## Bos taurus RPS3A – Small ribosomal subunit protein eS1

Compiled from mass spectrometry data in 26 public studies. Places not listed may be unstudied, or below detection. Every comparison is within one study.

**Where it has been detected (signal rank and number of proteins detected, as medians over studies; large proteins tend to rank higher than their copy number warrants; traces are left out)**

• endometrial epithelial cells: no. 57 of 1700 (1 study)
• soft palate epithelial cells (Bos taurus with Foot-and-mouth disease virus): no. 73 of 2400 (1 study)
• MDBK cells: no. 88 of 3100 (1 study)
• MDBK cells (Bos taurus with Caprine alphaherpesvirus 1): no. 92 of 3100 (1 study)
• myoblasts: no. 170 of 4800 (1 study)
• blastocyst: no. 150 of 2200 (2 studies, 130 to 170)
• anterior pituitary: no. 200 of 3800 (1 study)
• cumulus cells: no. 160 of 2100 (1 study)
• rumen epithelium: no. 230 of 3000 (1 study)
• granulosa cells: no. 290 of 4100 (1 study)
• testis: no. 360 of 4400 (1 study)
• submandibular gland: no. 340 of 3100 (1 study)
• kidney: no. 610 of 5200 (1 study)
• oocytes: no. 250 of 700 (2 studies)
• arcuate nucleus: no. 650 of 4300 (1 study)
• corpus luteum: no. 430 of 1700 (1 study)
• milk somatic cells: no. 580 of 1500 (1 study)
• 4-6 cell embryo: no. 660 of 1600 (1 study)
• 8-12 cell embryo: no. 700 of 1600 (1 study)
• cerebral cortex: no. 720 of 1200 (1 study)
• peripheral blood lymphocytes: no. 1100 of 1900 (1 study)
• embryo: no. 1100 of 1700 (1 study)

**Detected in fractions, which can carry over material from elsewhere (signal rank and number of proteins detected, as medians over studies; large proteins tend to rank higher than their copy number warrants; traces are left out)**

• uterine fluid, extracellular vesicles: no. 100 of 1600 (2 studies, 52 to 150)
• bone, guanidine HCl extract: no. 170 of 620 (1 study)
• ovarian medulla, decellularized extracellular matrix: no. 610 of 2200 (1 study)

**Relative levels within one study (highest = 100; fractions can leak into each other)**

• blastocyst 100, 4-6 cell embryo 20, 8-12 cell embryo 19

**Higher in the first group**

• blastocyst vs 8-12 cell stage, in pools of 4 in vivo-developed embryos from Holstein donor cows: 17x (n=4)

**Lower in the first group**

• estrous cycle day 8-12 vs day 5-7, in corpus luteum of German Fleckvieh dairy cows: 1.9x (n=8)
• conventional differentiation medium vs undifferentiated myoblasts in myoblast medium, in primary bovine myoblast lines derived from skeletal muscle and expanded in culture: 1.9x (n=2)

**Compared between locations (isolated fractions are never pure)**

• outer cortex region 1 vs outer cortex region 2, in insoluble fraction of lens cortex fiber cells from bovine lenses: 3.5x higher (n=4)
• outer cortex region 1 vs outer cortex region 2, in soluble fraction of lens cortex fiber cells from bovine lenses: 8.8x higher (n=4)